## HIS3, Imidazoleglycerol-phosphate dehydratase in Saccharomyces cerevisiae [P06633]

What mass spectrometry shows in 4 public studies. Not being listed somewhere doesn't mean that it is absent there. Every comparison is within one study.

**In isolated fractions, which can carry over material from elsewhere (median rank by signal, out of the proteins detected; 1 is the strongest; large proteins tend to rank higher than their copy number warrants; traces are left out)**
cultured cells, insoluble fraction [no. 92 of 2800 (1 study)]

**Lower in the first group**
nitrogen limitation (C/N 30) vs carbon limitation — Saccharomyces cerevisiae chemostat cultures at dilution rate 0.2 per hour — 1.7x (n=2)
nitrogen limitation (C/N 50) vs carbon limitation — Saccharomyces cerevisiae chemostat cultures at dilution rate 0.2 per hour — 2.1x (n=2)
nitrogen limitation (C/N 115) vs carbon limitation — Saccharomyces cerevisiae chemostat cultures at dilution rate 0.2 per hour — 1.9x (n=2)
37 °C for 60 min vs 25 °C, wild type — Saccharomyces cerevisiae cells — 1.8x (n=3)
37 °C for 60 min vs 25 °C, Hsf1-depleted Msn2/4-deleted cells — Saccharomyces cerevisiae cells — 1.7x (n=3)

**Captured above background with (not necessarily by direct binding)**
Lsm7-TAP pull-down vs total extract — TAP-tag purifications from Saccharomyces cerevisiae cells vs total protein extract of Saccharomyces cerevisiae cells — quantified only in Lsm7 pull-down (n=3)
His-Hsc82 pull-down vs untagged strain pull-down — cobalt-affinity pull-downs from UV-irradiated Saccharomyces cerevisiae W303 cells — quantified only in His-Hsc82 WT (n=3)